Bos taurus KLC2 – Kinesin light chain 2

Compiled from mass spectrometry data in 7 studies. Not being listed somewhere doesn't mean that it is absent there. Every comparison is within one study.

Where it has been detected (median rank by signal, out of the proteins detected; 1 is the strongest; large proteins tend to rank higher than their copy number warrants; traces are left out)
• arcuate nucleus [#1000 of 4300 (1 study)]
• testis [#1400 of 4400 (1 study)]
• anterior pituitary [#1400 of 3800 (1 study)]
• MDBK cells [#1500 of 3100 (1 study)]
• MDBK cells (Bos taurus with Caprine alphaherpesvirus 1) [#1600 of 3100 (1 study)]
• cumulus cells [#1400 of 2100 (1 study)]
• granulosa cells [#2000 of 4100 (1 study)]

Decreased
• conventional differentiation medium vs undifferentiated myoblasts in myoblast medium — primary bovine myoblast lines derived from skeletal muscle and expanded in culture — 1.9-fold (n=2)